**Cep72, Centrosomal protein of 72 kDa in Mus musculus**

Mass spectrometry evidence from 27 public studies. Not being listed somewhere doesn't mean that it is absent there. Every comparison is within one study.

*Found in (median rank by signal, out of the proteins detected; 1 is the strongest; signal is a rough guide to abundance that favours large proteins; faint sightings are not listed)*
  round spermatids	no. 470 of 6100 (2 studies, 260 to 680)
  testis	no. 990 of 5500 (8 studies, middle half 870 to 1700)
  spermatocytes	no. 1900 of 7000 (1 study)
  mini-oocytes	no. 2200 of 6000 (1 study)
  spermatogonia	no. 2900 of 7300 (1 study)
  full-grown oocytes	no. 2600 of 4200 (1 study)
  pluripotent stem cells	no. 4000 of 7000 (1 study)
  embryonic stem cells	no. 3900 of 6100 (4 studies, 1400 to 4900)
  Th2 cells	no. 4700 of 7100 (1 study)

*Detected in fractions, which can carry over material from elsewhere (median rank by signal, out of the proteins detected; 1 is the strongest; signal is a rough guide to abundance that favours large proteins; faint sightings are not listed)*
  pachytene/diplotene/diakinesis spermatocytes, chromatin	no. 220 of 2000 (1 study)
  testis, 80S ribosomes	no. 360 of 1400 (1 study)
  pluripotent stem cells, chromatin	no. 1300 of 5600 (1 study)

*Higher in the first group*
  whole aorta of Srf-floxed mice treated with tamoxifen; smooth muscle Srf knockout vs Cre-negative control: 2.6-fold (n=6)
  whole aorta of Srf-floxed mice treated with tamoxifen; angiotensin II infusion vs no angiotensin II, in control mice: 2.5-fold (n=6)
  activated OT-1 CD8 T cells expanded in culture from mouse lymph nodes, fixed and sorted by cell cycle phase; G2 and M phase vs late G1 phase: 1.5-fold (n=3)
  CD8+ T cells from wild-type mice; CD3/CD28 stimulation for 48 h vs not stimulated, Foxk1 knockout: quantified only in KO 48 h (n=4)
  mouse embryonic stem cells (E14TG2a) differentiated towards epiblast-like cells; 72 h of epiblast-like cell induction vs untreated: 1.8-fold (n=4)
  oocyte-like cells (mini-oocytes) induced in culture from mouse embryonic stem cells vs fully grown oocytes collected from ovaries of mice; 4F mini-oocytes (day 21) vs in vivo fully grown oocytes: 2-fold (n=3)
  oocyte-like cells (mini-oocytes) induced in culture from mouse embryonic stem cells vs fully grown oocytes collected from ovaries of mice; 8F mini-oocytes (day 21) vs in vivo fully grown oocytes: 1.6-fold (n=3)
  sorted male germ cells from mouse testis; zygotene vs leptotene spermatocytes: 1.8-fold (n=3)
  sorted male germ cells from mouse testis; early pachytene vs zygotene spermatocytes: 2-fold (n=3)

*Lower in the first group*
  primary CD4+ T cells from mice transduced with an empty vector; CD3/CD28 activation for 24 h vs non-stimulated, empty vector: 2.3-fold (n=4)
  primary CD4+ T cells from mice transduced with an empty vector; CD3/CD28 activation for 48 h vs non-stimulated, empty vector: 2.3-fold (n=4)
  immortalized adult-derived mouse microglial (IMG) cells; Kdm5b knockout pool vs wild type: 1.9-fold (n=3)
  oocytes isolated from mouse ovaries; postnatal day 5 vs day 2: 2.3-fold (n=6)
  oocytes isolated from mouse ovaries; postnatal day 15 vs day 10: 1.8-fold (n=6)
  testis of 11-month-old male mice; human aromatase overexpression (AROM+) vs wild type: 1.9-fold (n=3)
  in vitro polarised CD4+ T cells from spleen and lymph nodes of mice; pathogenic Th2 (TSLP + anti-GITR) vs classical Th2 polarisation, in HDAC1 knockout cells: 1.6-fold (n=4)